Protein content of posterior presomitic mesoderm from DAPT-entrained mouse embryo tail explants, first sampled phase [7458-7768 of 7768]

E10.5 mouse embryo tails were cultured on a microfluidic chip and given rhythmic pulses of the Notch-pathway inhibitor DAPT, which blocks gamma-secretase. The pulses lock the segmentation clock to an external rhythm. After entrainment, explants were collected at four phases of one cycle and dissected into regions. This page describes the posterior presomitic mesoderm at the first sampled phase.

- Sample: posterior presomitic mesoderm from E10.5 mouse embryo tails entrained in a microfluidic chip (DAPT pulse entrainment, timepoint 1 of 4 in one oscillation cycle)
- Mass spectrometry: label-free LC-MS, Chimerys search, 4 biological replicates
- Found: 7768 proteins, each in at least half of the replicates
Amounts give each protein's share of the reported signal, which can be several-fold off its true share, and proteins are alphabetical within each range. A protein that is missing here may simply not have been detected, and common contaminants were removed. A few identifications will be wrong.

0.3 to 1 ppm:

| gene | protein name |
| --- | --- |
| 2010204K13Rik | CIP7 |
| 4930522L14Rik | RIKEN cDNA 4930522L14 gene |
| Acss1 | Acetyl-coenzyme A synthetase |
| Adgrl3 | Adhesion G protein-coupled receptor L3 |
| Als2 | Alsin |
| Amer1 | APC membrane recruitment protein 1 |
| Ap5m1 | AP-5 complex subunit mu-1 |
| Asap3 | Arf-GAP with SH3 domain, ANK repeat and PH domain-containing protein 3 |
| Atxn7l2 | Atxn7l2 protein |
| B4galt7 | Putative uncharacterized protein |
| Bcdin3d | RNA 5'-monophosphate methyltransferase |
| Bmpr1a | Bone morphogenetic protein receptor type-1A |
| Ca8 | Carbonic anhydrase-related protein |
| Cables1 | Putative uncharacterized protein |
| Cacnb3 | Voltage-dependent L-type calcium channel subunit beta-3 |
| Castor2 | Cytosolic arginine sensor for mTORC1 subunit 2 |
| Ccdc77 | Coiled-coil domain-containing protein 77 |
| Cd248 | Endosialin |
| Cep44 | Centrosomal protein of 44 kDa |
| Cep83 | Centrosomal protein of 83 kDa |
| Cnnm4 | Metal transporter CNNM4 |
| Dock4 | Dedicator of cytokinesis protein 4 |
| Dph1 | 2-(3-amino-3-carboxypropyl)histidine synthase subunit 1 |
| Entpd6 | Ectonucleoside triphosphate diphosphohydrolase 6 |
| F2r | Proteinase-activated receptor 1 |
| Fam171a2 | Protein FAM171A2 |
| Fastkd1 | FAST kinase domain-containing protein 1, mitochondrial |
| Ferry3 | FERRY endosomal RAB5 effector complex subunit 3 |
| Foxn3 | Forkhead box protein N3 |
| Fzd6 | Frizzled-6 |
| Gba2 | Non-lysosomal glucosylceramidase |
| Hdx | Highly divergent homeobox |
| Hes7 | Transcription factor HES-7 |
| Hoxb8 | Homeo box B8 |
| Icam1 | Intercellular adhesion molecule 1 |
| Josd2 | Josephin-2 |
| Katnbl1 | KATNB1-like protein 1 |
| Lcor | Uncharacterized protein |
| Lgals9 | Galectin |
| Lrfn4 | Leucine-rich repeat and fibronectin type-III domain-containing protein 4 |
| Lrig2 | Leucine-rich repeats and immunoglobulin-like domains protein 2 |
| Lrp5 | MKIAA4142 protein |
| LTO1 | Oral cancer overexpressed 1, isoform CRA_a |
| Lyrm7 | LYR motif containing 7 |
| Man2a2 | Alpha-mannosidase 2x |
| Map2k5 | Dual specificity mitogen-activated protein kinase kinase 5 |
| Marchf7 | E3 ubiquitin-protein ligase MARCHF7 |
| Mblac2 | Acyl-coenzyme A thioesterase MBLAC2 |
| Mettl21A | Protein N-lysine methyltransferase METTL21A |
| Mettl23 | Histone-arginine methyltransferase METTL23 |
| Mob3a | MOB kinase activator 3A |
| Mtmr10 | Myotubularin-related protein 10 |
| Nceh1 | Neutral cholesterol ester hydrolase 1 |
| Npat | Protein NPAT |
| Nptx2 | Neuronal pentraxin-2 |
| Nudt22 | Uridine diphosphate glucose pyrophosphatase NUDT22 |
| Nup62cl | Nup62cl protein |
| Pcsk5 | Proprotein convertase subtilisin/kexin type 5 |
| Pde9a | High affinity cGMP-specific 3',5'-cyclic phosphodiesterase 9A |
| Pex39 | Peroxisomal biogenesis factor 39 |
| Phospho2 | Pyridoxal phosphate phosphatase PHOSPHO2 |
| Pik3ap1 | Phosphoinositide 3-kinase adapter protein 1 |
| Plekha2 | Pleckstrin homology domain-containing family A member 2 |
| Plp2 | Proteolipid protein 2 |
| Polk | DNA polymerase kappa |
| Pxk | PX domain-containing protein kinase-like protein |
| Q8VE95 | UPF0598 protein C8orf82 homolog |
| Rbak | RB-associated KRAB zinc finger protein |
| Rbfa | Putative ribosome-binding factor A, mitochondrial |
| Rhobtb3 | Rho-related BTB domain-containing protein 3 |
| Rnf149 | E3 ubiquitin-protein ligase RNF149 |
| Rpgrip1l | Protein fantom |
| Rpl13-ps3 | 60S ribosomal protein L13 |
| Rspry1 | RING finger and SPRY domain-containing protein 1 |
| S100pbp | S100P-binding protein |
| Saraf | Store-operated calcium entry-associated regulatory factor |
| Scrn1 | Secernin-1 |
| Serf1 | Small EDRK-rich factor 1 |
| Sesn2 | Putative uncharacterized protein |
| Sidt2 | SID1 transmembrane family member 2 |
| Snta1 | Alpha-1-syntrophin |
| Sox11 | Transcription factor SOX-11 |
| Stard4 | Putative uncharacterized protein |
| Stat2 | Signal transducer and activator of transcription |
| Stx16 | Syntaxin-16 |
| Taf1d | TATA box-binding protein-associated factor RNA polymerase I subunit D |
| Tbx3 | T-box transcription factor TBX3 |
| Tcp11l1 | T-complex protein 11-like protein 1 |
| Tk2 | Putative uncharacterized protein |
| Tm2d3 | TM2 domain-containing protein 3 |
| Tmem41b | Transmembrane protein 41B |
| Tmem97 | Sigma intracellular receptor 2 |
| Tmlhe | Trimethyllysine dioxygenase, mitochondrial |
| Tnks2 | Poly [ADP-ribose] polymerase tankyrase-2 |
| Tp53inp2 | Tumor protein p53-inducible nuclear protein 2 |
| Trappc9 | Trafficking protein particle complex subunit 9 |
| Ttpal | Alpha-tocopherol transfer protein-like |
| Ube3b | Ubiquitin-protein ligase E3B |
| Usp45 | Ubiquitin carboxyl-terminal hydrolase 45 |
| Wdcp | WD repeat and coiled-coil-containing protein |
| Yae1d1 | Essential protein Yae1 N-terminal domain-containing protein |
| Zfp395 | Zinc finger protein 395 |
| Zfp580 | Zinc finger protein 580 |
| Zfp868 | Zinc finger protein 868 |
| Znf414 | Zinc finger protein 414 |
| Znf710 | Zinc finger protein 710 |
| Znf8 | Zinc finger protein 8 |

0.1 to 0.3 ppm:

| gene | protein |
| --- | --- |
| 1700017B05Rik | Uncharacterized protein |
| 2810459M11Rik | C2orf72-like C-terminal domain-containing protein |
| 6720473M11Rik | Beta-retroviral matrix protein domain-containing protein |
| Abcc1 | Multidrug resistance-associated protein 1 |
| Abcc5 | ATP-binding cassette sub-family C member 5 |
| Abhd17b | Alpha/beta hydrolase domain-containing protein 17B |
| Ablim1 | Actin-binding LIM protein 1 |
| Acvr2a | Activin receptor type-2A |
| Adamtsl2 | ADAMTS-like 2 |
| Adgrg1 | Adhesion G-protein coupled receptor G1 |
| Adprm | Manganese-dependent ADP-ribose/CDP-alcohol diphosphatase |
| Afap1 | Actin filament-associated protein 1 |
| Aktip | AKT-interacting protein |
| Amy1 | Alpha-amylase 1 |
| Ap5z1 | AP-5 complex subunit zeta-1 |
| Apbb1ip | Amyloid beta (A4) protein-binding, family B, member 1 interacting protein |
| Arhgap26 | Rho GTPase-activating protein 26 |
| Arhgef10l | Rho guanine nucleotide exchange factor 10-like protein |
| Arhgef28 | Rho guanine nucleotide exchange factor 28 |
| Atg16l2 | Protein Atg16l2 |
| Atg9a | Autophagy-related protein 9 |
| Atp11b | Phospholipid-transporting ATPase |
| Bace1 | Beta-secretase 1 |
| Bbs1 | BBSome complex member BBS1 |
| Bloc1s6 | Biogenesis of lysosome-related organelles complex 1 subunit 6 |
| Bmper | BMP-binding endothelial regulator protein |
| Cda | Cytidine deaminase |
| Cdca4 | Cell division cycle-associated protein 4 |
| Cep290 | Centrosomal protein of 290 kDa |
| Cfap97 | Cilia- and flagella-associated protein 97 |
| Cgrrf1 | Cell growth regulator with RING finger domain protein 1 |
| Chst12 | Carbohydrate sulfotransferase 12 |
| Ckm | Creatine kinase M-type |
| Clcn6 | Chloride channel protein |
| Cldnd1 | Claudin domain-containing protein 1 |
| Clmn | Calmin |
| Cntn2 | Putative uncharacterized protein |
| Col11a1 | Collagen alpha-1(XI) chain |
| Cpeb4 | Cytoplasmic polyadenylation element-binding protein 4 |
| Crtc3 | CREB-regulated transcription coactivator 3 |
| Ctnnal1 | Alpha-catulin |
| Cyp26a1 | Cytochrome P450 26A1 |
| Cyp4f16 | Uncharacterized protein |
| Daglb | Diacylglycerol lipase-beta |
| Dcaf15 | DDB1- and CUL4-associated factor 15 |
| Ddhd2 | Triacylglycerol hydrolase DDHD2 |
| Dnah7b | Dynein, axonemal, heavy chain 7B |
| Dnajb4 | DnaJ homolog subfamily B member 4 |
| Dot1l | Histone-lysine N-methyltransferase, H3 lysine-79 specific |
| Dpy19l3 | Protein C-mannosyl-transferase DPY19L3 |
| Dse | Dermatan-sulfate epimerase |
| Dtnb | Dystrobrevin beta |
| Dyrk1b | Dual specificity tyrosine-phosphorylation-regulated kinase 1B |
| E2f6 | Transcription factor E2F6 |
| E2f7 | Transcription factor E2F7 |
| EG210583 | EG210583 protein |
| Emilin3 | EMILIN-3 |
| Enpp1 | Ectonucleotide pyrophosphatase/phosphodiesterase 1, isoform CRA_a |
| Enpp4 | Bis(5'-adenosyl)-triphosphatase enpp4 |
| Fancb | Fanconi anemia group B protein homolog |
| Fbxl7 | F-box/LRR-repeat protein 7 |
| Fem1aa | Protein fem-1 homolog A-A |
| Fermt3 | Fermitin family homolog 3 |
| Fez2 | Fasciculation and elongation protein zeta-2 |
| Fkbp14 | Peptidyl-prolyl cis-trans isomerase FKBP14 |
| Fmod | Fibromodulin |
| Frem1 | FRAS1-related extracellular matrix protein 1 |
| Gab2 | Growth factor receptor bound protein 2-associated protein 2 |
| Galnt10 | Polypeptide N-acetylgalactosaminyltransferase 10 |
| Gjc1 | Gap junction gamma-1 protein |
| Gm14124 | Zinc finger protein 1005 |
| Gm17655 | Predicted gene, 17655 |
| Gtf2ird2 | General transcription factor II-I repeat domain-containing protein 2 |
| Gzmk | Granzyme K |
| Helz2 | Helicase with zinc finger domain 2 |
| Hs3st3a1 | Sulfotransferase |
| Hs6st1 | Heparan-sulfate 6-O-sulfotransferase 1 |
| Hspa12a | Heat shock 70 kDa protein 12A |
| Igdcc3 | Immunoglobulin superfamily DCC subclass member 3 |
| Il17d | Interleukin 17D |
| Inpp4b | Type II inositol 3,4-bisphosphate 4-phosphatase |
| Irak1 | Interleukin-1 receptor-associated kinase 1 |
| Ism1 | Isthmin-1 |
| Itga2 | Integrin alpha-2 |
| Itih5 | Inter-alpha-trypsin inhibitor heavy chain H5 |
| Itm2a | Integral membrane protein 2A |
| Klhdc10 | Kelch domain-containing protein 10 |
| Kmt2c | Histone-lysine N-methyltransferase |
| Lin37 | Protein lin-37 homolog |
| Mast2 | Microtubule-associated serine/threonine-protein kinase 2 |
| Med13l | Mediator of RNA polymerase II transcription subunit 13-like |
| Med26 | Mediator of RNA polymerase II transcription subunit 26 |
| Mettl15 | 12S rRNA N(4)-cytidine methyltransferase METTL15 |
| Micall2 | MICAL-like protein 2 |
| mKIAA0091 | MKIAA0091 protein |
| Mpeg1 | Macrophage-expressed gene 1 protein |
| Msx2 | Homeobox, msh-like 2 |
| Mul1 | Mitochondrial ubiquitin ligase activator of NFKB 1 |
| Mus81 | Structure-specific endonuclease subunit MUS81 |
| Mutyh | Putative uncharacterized protein |
| Mvp | Major vault protein |
| Myo5b | Myosin Vb, isoform CRA_a |
| Nudt8 | Mitochondrial coenzyme A diphosphatase NUDT8 |
| Nxt2 | Nxt2 protein |
| Ogg1 | 8-oxoguanine DNA-glycosylase 1 |
| Oxsm | 3-oxoacyl-[acyl-carrier-protein] synthase, mitochondrial |
| Parl | Presenilin-associated rhomboid-like protein, mitochondrial |
| Pex26 | Peroxisome assembly protein 26 |
| Pigw | Glucosaminyl-phosphatidylinositol-acyltransferase PIGW |
| Plcb4 | Phosphoinositide phospholipase C |
| Pmm1 | Phosphomannomutase 1 |
| Ppfibp2 | Liprin-beta-2 |
| Ppp1r9a | Protein phosphatase 1, regulatory (inhibitor) subunit 9A |
| Prkd1 | Serine/threonine-protein kinase D1 |
| Prune2 | Protein prune homolog 2 |
| Pten | Mitochondrial PTENalpha |
| Q8K2W9 | Uncharacterized protein C14orf93 homolog |
| Rab27a | Putative uncharacterized protein |
| Rab43 | RIKEN cDNA 1810048P08, isoform CRA_c |
| Rabgap1l | Rab GTPase-activating protein 1-like |
| Rad51b | DNA repair protein RAD51 homolog 2 |
| Rad51c | DNA repair protein RAD51 homolog 3 |
| Rbm18 | Probable RNA-binding protein 18 |
| Rbms3 | RNA-binding motif, single-stranded-interacting protein 3 |
| Rbp4 | Retinol-binding protein 4 |
| Retreg2 | Reticulophagy regulator 2 |
| Rexo1 | RNA exonuclease 1 homolog |
| Rgs10 | Regulator of G-protein signalling 10 |
| Rmdn2 | Regulator of microtubule dynamics protein 2 |
| Rnf123 | E3 ubiquitin-protein ligase RNF123 |
| Rnf41 | E3 ubiquitin-protein ligase NRDP1 |
| Rrm2b | Ribonucleoside-diphosphate reductase subunit M2 B |
| S1pr3 | Sphingosine 1-phosphate receptor 3 |
| Sec11c | Signal peptidase complex catalytic subunit SEC11C |
| Selenos | Selenoprotein S |
| Sema3c | Semaphorin-3C |
| Senp5 | Sentrin-specific protease 5 |
| Serpina1d | Alpha-1-antitrypsin 1-4 |
| Setd5 | Histone-lysine N-methyltransferase SETD5 |
| Slc25a37 | Mitoferrin-1 |
| Slc9a1 | Sodium/hydrogen exchanger 1 |
| Slc9a8 | Sodium/hydrogen exchanger 8 |
| Slx4 | Structure-specific endonuclease subunit SLX4 |
| Smyd4 | Protein-lysine N-methyltransferase SMYD4 |
| Snapc3 | snRNA-activating protein complex subunit 3 |
| Snca | Alpha-synuclein |
| Snrk | SNF-related serine/threonine-protein kinase |
| Sox6 | Transcription factor SOX-6 |
| Spg11 | Spatacsin |
| Sqor | Putative uncharacterized protein |
| Srf | Serum response factor |
| Ssc5d | Soluble scavenger receptor cysteine-rich domain-containing protein SSC5D |
| Ssh2 | Protein phosphatase Slingshot homolog 2 |
| Ssx2ip | MKIAA0923 protein |
| Stard13 | StAR-related lipid transfer protein 13 |
| Stat6 | Signal transducer and transcription activator 6 |
| Stil | SCL-interrupting locus protein homolog |
| Stk11ip | Serine/threonine-protein kinase 11-interacting protein |
| Tango2 | Transport and Golgi organization 2 homolog |
| Tbc1d24 | TBC1 domain family member 24 |
| Tcf7l2 | Transcription factor 7-like 2 |
| Tgif2 | Homeobox protein TGIF2 |
| Tmem185b | Transmembrane protein 185B |
| Tmem65 | Transmembrane protein 65 |
| Tmod2 | Tropomodulin-2 |
| Tnk2 | Activated CDC42 kinase 1 |
| Tnrc18 | Trinucleotide repeat-containing gene 18 protein |
| Tpst2 | Protein-tyrosine sulfotransferase 2 |
| Trpm7 | Transient receptor potential cation channel, subfamily M, member 7 |
| Tspyl5 | Testis-specific Y-encoded-like protein 5 |
| Twist1 | Twist-related protein 1 |
| Ubox5 | Putative uncharacterized protein |
| Ulk3 | Serine/threonine-protein kinase ULK3 |
| Usp32 | Ubiquitin carboxyl-terminal hydrolase 32 |
| Vash2 | Tubulinyl-Tyr carboxypeptidase 2 |
| Vat1l | Synaptic vesicle membrane protein VAT-1 homolog-like |
| Vma21 | Vacuolar ATPase assembly integral membrane protein Vma21 |
| Vstm2b | V-set and transmembrane domain-containing protein 2B |
| Whr1 | Winged helix repair factor 1 |
| Wrap73 | WD repeat-containing protein WRAP73 |
| Yod1 | Ubiquitin thioesterase OTU1 |
| Zbed4 | Zinc finger BED domain-containing protein 4 |
| Zbtb5 | Zinc finger and BTB domain-containing protein 5 |
| Zfp267 | DNA segment, Chr 3, ERATO Doi 254,-expressed |
| Zfp30 | Brain specifically expressed BSG3 |
| Zfp932 | Zinc finger protein 932 |
| Zhx1 | MKIAA4149 protein |
| Znf579 | Zinc finger protein 579 |
| Znfx1 | NFX1-type zinc finger-containing protein 1 |

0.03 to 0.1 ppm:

| symbol | description |
| --- | --- |
| Ahsp | Alpha-hemoglobin stabilizing protein |
| Arhgap25 | Rho GTPase-activating protein 25 |
| Aspg | 60 kDa lysophospholipase |
| Elk3 | ETS domain-containing protein Elk-3 |
| Gm14305 | Novel KRAB box and zinc finger, C2H2 type domain containing protein |
| Herpud1 | MKIAA0025 protein |
| Homez | Homeobox and leucine zipper protein Homez |
| Neil3 | Endonuclease 8-like 3 |
| Pigm | GPI alpha-1,4-mannosyltransferase I, catalytic subunit |
| Pign | GPI ethanolamine phosphate transferase 1 |
| Rac2 | Ras-related C3 botulinum toxin substrate 2 |
| Rufy2 | RUN and FYVE domain-containing protein 2 |
| Zfp948 | Zinc finger protein 948 |
| Zik1 | Zinc finger protein interacting with ribonucleoprotein K |
| Zscan2 | Zinc finger and SCAN domain-containing protein 2 |